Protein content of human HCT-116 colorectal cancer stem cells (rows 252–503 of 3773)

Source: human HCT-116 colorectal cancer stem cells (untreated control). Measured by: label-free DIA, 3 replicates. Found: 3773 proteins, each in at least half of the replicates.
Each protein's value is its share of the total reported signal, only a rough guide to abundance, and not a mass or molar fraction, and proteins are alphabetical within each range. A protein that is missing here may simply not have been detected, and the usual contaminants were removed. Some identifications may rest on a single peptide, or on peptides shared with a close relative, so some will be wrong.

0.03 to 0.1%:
• Palmitoyl-protein thioesterase ABHD10, mitochondrial (ABHD10)
• Acetyl-CoA acetyltransferase, mitochondrial (ACAT1)
• ATP-citrate synthase (ACLY)
• Cytosolic acyl coenzyme A thioester hydrolase (ACOT7)
• Actin-related protein 2 (ACTR2)
• Alcohol dehydrogenase class-3 (ADH5)
• Proteasomal ubiquitin receptor ADRM1 (ADRM1)
• Activator of 90 kDa heat shock protein ATPase homolog 1 (AHSA1)
• Adenylate kinase 2, mitochondrial (AK2)
• Acidic leucine-rich nuclear phosphoprotein 32 family member A (ANP32A)
• Acidic leucine-rich nuclear phosphoprotein 32 family member B (ANP32B)
• Annexin A3 (ANXA3)
• Annexin A6 (ANXA6)
• DNA repair nuclease/redox regulator APEX1 (APEX1)
• Adipocyte plasma membrane-associated protein (APMAP)
• Adenine phosphoribosyltransferase (APRT)
• ADP-ribosylation factor 4 (ARF4)
• Arfaptin-2 (ARFIP2)
• Actin-related protein 2/3 complex subunit 5 (ARPC5)
• Sarcoplasmic/endoplasmic reticulum calcium ATPase 2 (ATP2A2)
• ATP synthase F(1) complex subunit gamma, mitochondrial (ATP5F1C)
• ATP synthase peripheral stalk subunit OSCP, mitochondrial (ATP5PO)
• B-cell receptor-associated protein 31 (BCAP31)
• Flavin reductase (NADPH) (BLVRB)
• eIF5-mimic protein 2 (BZW1)
• Calcyclin-binding protein (CACYBP)
• Multifunctional protein CAD (CAD)
• Calpain small subunit 1 (CAPNS1)
• F-actin-capping protein subunit alpha-1 (CAPZA1)
• F-actin-capping protein subunit beta (CAPZB)
• Caveolae-associated protein 1 (CAVIN1)
• Chromobox protein homolog 3 (CBX3)
• Cysteine and histidine-rich domain-containing protein 1 (CHORDC1)
• Creatine kinase B-type (CKB)
• Clathrin heavy chain 1 (CLTC)
• Contactin-associated protein-like 4 (CNTNAP4)
• Procollagen galactosyltransferase 1 (COLGALT1)
• Coatomer subunit beta (COPB1)
• Coatomer subunit beta' (COPB2)
• Coactosin-like protein (COTL1)
• Cytochrome c oxidase subunit 4 isoform 1, mitochondrial (COX4I1)
• Cytochrome c oxidase subunit 5B, mitochondrial (COX5B)
• Copine-3 (CPNE3)
• Exportin-2 (CSE1L)
• C-terminal-binding protein 1 (CTBP1)
• Cytochrome c1, heme protein, mitochondrial (CYC1)
• Dolichyl-diphosphooligosaccharide--protein glycosyltransferase subunit DAD1 (DAD1)
• Aspartate--tRNA ligase, cytoplasmic (DARS1)
• Discoidin, CUB and LCCL domain-containing protein 2 (DCBLD2)
• DNA damage-binding protein 1 (DDB1)
• Dolichyl-diphosphooligosaccharide--protein glycosyltransferase 48 kDa subunit (DDOST)
• D-dopachrome decarboxylase (DDT)
• Nucleolar RNA helicase 2 (DDX21)
• Spliceosome RNA helicase DDX39B (DDX39B)
• ATP-dependent RNA helicase DHX15 (DHX15)
• DnaJ homolog subfamily A member 2 (DNAJA2)
• Dipeptidyl peptidase 3 (DPP3)
• Desmoglein-2 (DSG2)
• Cytoplasmic dynein 1 heavy chain 1 (DYNC1H1)
• Eukaryotic translation initiation factor 2 subunit 1 (EIF2S1)
• Eukaryotic translation initiation factor 2 subunit 3 (EIF2S3)
• Eukaryotic translation initiation factor 3 subunit A (EIF3A)
• Eukaryotic translation initiation factor 3 subunit B (EIF3B)
• Eukaryotic translation initiation factor 3 subunit C (EIF3C)
• Eukaryotic translation initiation factor 3 subunit E (EIF3E)
• Eukaryotic translation initiation factor 3 subunit F (EIF3F)
• Eukaryotic translation initiation factor 3 subunit G (EIF3G)
• Eukaryotic initiation factor 4A-II (EIF4A2)
• Eukaryotic translation initiation factor 4B (EIF4B)
• Eukaryotic translation initiation factor 4 gamma 1 (EIF4G1)
• Eukaryotic translation initiation factor 4H (EIF4H)
• Eukaryotic translation initiation factor 5A-1 (EIF5A)
• Eukaryotic translation initiation factor 5B (EIF5B)
• ELAV-like protein 1 (ELAVL1)
• Emerin (EMD)
• Bifunctional glutamate/proline--tRNA ligase (EPRS1)
• Enhancer of rudimentary homolog (ERH)
• Endoplasmic reticulum resident protein 29 (ERP29)
• Electron transfer flavoprotein subunit beta (ETFB)
• Phenylalanine--tRNA ligase alpha subunit (FARSA)
• Ubiquitin-like FUBI-ribosomal protein eS30 fusion protein (FAU)
• F-box only protein 2 (FBXO2)
• Flap endonuclease 1 (FEN1)
• Peptidyl-prolyl cis-trans isomerase FKBP1A (FKBP1A)
• Filamin-A (FLNA)
• Fascin (FSCN1)
• Far upstream element-binding protein 1 (FUBP1)
• Glucose-6-phosphate 1-dehydrogenase (G6PD)
• Neutral alpha-glucosidase AB (GANAB)
• Glycine--tRNA ligase (GARS1)
• ATPase GET3 (GET3)
• Guanine nucleotide-binding protein subunit alpha-13 (GNA13)
• Guanine nucleotide-binding protein G(I)/G(S)/G(T) subunit beta-1 (GNB1)
• Guanine nucleotide-binding protein G(I)/G(S)/G(T) subunit beta-2 (GNB2)
• Guanine nucleotide-binding protein G(I)/G(S)/G(O) subunit gamma-5 (GNG5)
• Aspartate aminotransferase, cytoplasmic (GOT1)
• Aspartate aminotransferase, mitochondrial (GOT2)
• GrpE protein homolog 1, mitochondrial (GRPEL1)
• Glutathione reductase, mitochondrial (GSR)
• Histidine--tRNA ligase, cytoplasmic (HARS1)
• Hepatoma-derived growth factor-related protein 2 (HDGFL2)
• Heterogeneous nuclear ribonucleoprotein A3 (HNRNPA3)
• Heterogeneous nuclear ribonucleoprotein L (HNRNPL)
• Heterogeneous nuclear ribonucleoprotein R (HNRNPR)
• Heat shock 70 kDa protein 4 (HSPA4)
• Heat shock protein 105 kDa (HSPH1)
• Isocitrate dehydrogenase [NADP] cytoplasmic (IDH1)
• MICOS complex subunit MIC60 (IMMT)
• Inosine-5'-monophosphate dehydrogenase 2 (IMPDH2)
• Ras GTPase-activating-like protein IQGAP1 (IQGAP1)
• Ubiquitin-like protein ISG15 (ISG15)
• Integrin alpha-2 (ITGA2)
• KH domain-containing, RNA-binding, signal transduction-associated protein 1 (KHDRBS1)
• Far upstream element-binding protein 2 (KHSRP)
• Lysosome-associated membrane glycoprotein 1 (LAMP1)
• Leucine--tRNA ligase, cytoplasmic (LARS1)
• Lamin-B2 (LMNB2)
• Core histone macro-H2A.1 (MACROH2A1)
• Melanoma-associated antigen B2 (MAGEB2)
• Mitogen-activated protein kinase 1 (MAPK1)
• Serine/threonine-protein kinase MARK2 (MARK2)
• DNA replication licensing factor MCM3 (MCM3)
• Membrane-spanning 4-domains subfamily A member 14 (MS4A14)
• Moesin (MSN)
• S-methyl-5'-thioadenosine phosphorylase (MTAP)
• C-1-tetrahydrofolate synthase, cytoplasmic (MTHFD1)
• Myosin-9 (MYH9)
• Myosin light polypeptide 6 (MYL6)
• Nascent polypeptide-associated complex subunit alpha, muscle-specific form (NACA)
• Protein NDRG1 (NDRG1)
• NADH dehydrogenase [ubiquinone] flavoprotein 2, mitochondrial (NDUFV2)
• Putative nucleoside diphosphate kinase (NME2P1/NME2)
• Nucleolar and coiled-body phosphoprotein 1 (NOLC1)
• Non-POU domain-containing octamer-binding protein (NONO)
• Nucleolar protein 58 (NOP58)
• NPC intracellular cholesterol transporter 2 (NPC2)
• Puromycin-sensitive aminopeptidase (NPEPPS)
• Nucleoplasmin-3 (NPM3)
• NAD(P)H dehydrogenase [quinone] 1 (NQO1)
• Nuclear ubiquitous casein and cyclin-dependent kinase substrate 1 (NUCKS1)
• ADP-sugar pyrophosphatase (NUDT5)
• Nuclear transport factor 2 (NUTF2)
• Ornithine aminotransferase, mitochondrial (OAT)
• Obg-like ATPase 1 (OLA1)
• 2',5'-phosphodiesterase 12 (PDE12)
• Pyruvate dehydrogenase E1 component subunit alpha, somatic form, mitochondrial (PDHA1)
• ATP-dependent 6-phosphofructokinase, platelet type (PFKP)
• Profilin-2 (PFN2)
• D-3-phosphoglycerate dehydrogenase (PHGDH)
• Perilipin-3 (PLIN3)
• POTE ankyrin domain family member F (POTEF/POTEI/POTEJ/…)
• Inorganic pyrophosphatase (PPA1)
• Thioredoxin-dependent peroxide reductase, mitochondrial (PRDX3)
• Glucosidase 2 subunit beta (PRKCSH)
• DNA-dependent protein kinase catalytic subunit (PRKDC)
• Protein arginine N-methyltransferase 1 (PRMT1)
• Phosphoserine aminotransferase (PSAT1)
• Proteasome subunit alpha type-1 (PSMA1)
• Proteasome subunit alpha type-2 (PSMA2)
• Proteasome subunit alpha type-3 (PSMA3)
• Proteasome subunit alpha type-4 (PSMA4)
• Proteasome subunit alpha type-5 (PSMA5)
• Proteasome subunit alpha type-7 (PSMA7)
• Proteasome subunit beta type-5 (PSMB5)
• 26S proteasome regulatory subunit 8 (PSMC5)
• 26S proteasome non-ATPase regulatory subunit 1 (PSMD1)
• 26S proteasome non-ATPase regulatory subunit 7 (PSMD7)
• Proteasome activator complex subunit 1 (PSME1)
• Polypyrimidine tract-binding protein 1 (PTBP1)
• Pyrroline-5-carboxylate reductase 1, mitochondrial (PYCR1)
• Dihydropteridine reductase (QDPR)
• Ras-related protein Rab-11B (RAB11B)
• Ras-related protein Rab-33B (RAB33B)
• Ras-related protein Rab-35 (RAB35)
• Ras-related protein Rab-7a (RAB7A)
• Ras-related C3 botulinum toxin substrate 1 (RAC1)
• UV excision repair protein RAD23 homolog B (RAD23B)
• Ran-specific GTPase-activating protein (RANBP1)
• Arginine--tRNA ligase, cytoplasmic (RARS1)
• Histone-binding protein RBBP4 (RBBP4)
• RNA-binding motif protein, X chromosome (RBMX)
• Regulator of chromosome condensation (RCC1)
• Protein RCC2 (RCC2)
• Ribonuclease inhibitor (RNH1)
• Large ribosomal subunit protein eL19 (RPL19)
• Large ribosomal subunit protein eL32 (RPL32)
• Large ribosomal subunit protein eL34 (RPL34)
• Large ribosomal subunit protein eL43 (RPL37A)
• Large ribosomal subunit protein uL18 (RPL5)
• Large ribosomal subunit protein uL6 (RPL9)
• Large ribosomal subunit protein P2 (RPLP2)
• Dolichyl-diphosphooligosaccharide--protein glycosyltransferase subunit 2 (RPN2)
• Small ribosomal subunit protein uS17 (RPS11)
• Small ribosomal subunit protein eS12 (RPS12)
• Small ribosomal subunit protein uS9 (RPS16)
• Small ribosomal subunit protein eS24 (RPS24)
• Small ribosomal subunit protein uS14 (RPS29)
• Ribosomal L1 domain-containing protein 1 (RSL1D1)
• RuvB-like 1 (RUVBL1)
• SAP domain-containing ribonucleoprotein (SARNP)
• Protein transport protein Sec61 subunit beta (SEC61B)
• Septin-2 (SEPTIN2)
• Septin-9 (SEPTIN9)
• Serpin B6 (SERPINB6)
• Protein SET (SET)
• Splicing factor 3A subunit 3 (SF3A3)
• Splicing factor 3B subunit 2 (SF3B2)
• Splicing factor 3B subunit 3 (SF3B3)
• 14-3-3 protein sigma (SFN)
• SH3 domain-binding glutamic acid-rich-like protein 3 (SH3BGRL3)
• Mitochondrial 2-oxoglutarate/malate carrier protein (SLC25A11)
• ADP/ATP translocase 3 (SLC25A6)
• Solute carrier family 2, facilitated glucose transporter member 1 (SLC2A1)
• Staphylococcal nuclease domain-containing protein 1 (SND1)
• U1 small nuclear ribonucleoprotein A (SNRPA)
• NHP2-like protein 1 (SNU13)
• Superoxide dismutase [Cu-Zn] (SOD1)
• Sorbitol dehydrogenase (SORD)
• Signal recognition particle 9 kDa protein (SRP9)
• Serine/arginine repetitive matrix protein 2 (SRRM2)
• Serine/arginine-rich splicing factor 6 (SRSF6)
• Serine/arginine-rich splicing factor 9 (SRSF9)
• Single-stranded DNA-binding protein, mitochondrial (SSBP1)
• Translocon-associated protein subunit alpha (SSR1)
• FACT complex subunit SSRP1 (SSRP1)
• Stathmin (STMN1)
• Stomatin-like protein 2, mitochondrial (STOML2)
• FACT complex subunit SPT16 (SUPT16H)
• Heterogeneous nuclear ribonucleoprotein Q (SYNCRIP)
• Transgelin-2 (TAGLN2)
• Threonine--tRNA ligase 1, cytoplasmic (TARS1)
• Transferrin receptor protein 1 (TFRC)
• Voltage-gated monoatomic cation channel TMEM109 (TMEM109)
• Lamina-associated polypeptide 2, isoform alpha (TMPO)
• Thioredoxin-related transmembrane protein 1 (TMX1)
• Mitochondrial import receptor subunit TOM22 homolog (TOMM22)
• DNA topoisomerase 1 (TOP1)
• Tumor protein D54 (TPD52L2)
• Tropomyosin alpha-3 chain (TPM3)
• Tropomyosin alpha-4 chain (TPM4)
• Transcription intermediary factor 1-beta (TRIM28)
• Pachytene checkpoint protein 2 homolog (TRIP13)
• Tubulin alpha-4A chain (TUBA4A)
• Thioredoxin domain-containing protein 17 (TXNDC17)
• Splicing factor U2AF 35 kDa subunit (U2AF1)
• Ubiquitin-conjugating enzyme E2 variant 2 (UBE2V2)
• Cytochrome b-c1 complex subunit 1, mitochondrial (UQCRC1)
• Valine--tRNA ligase (VARS1)
• Vinculin (VCL)
• Non-selective voltage-gated ion channel VDAC3 (VDAC3)
• Tyrosine--tRNA ligase, cytoplasmic (YARS1)
• 14-3-3 protein beta/alpha (YWHAB)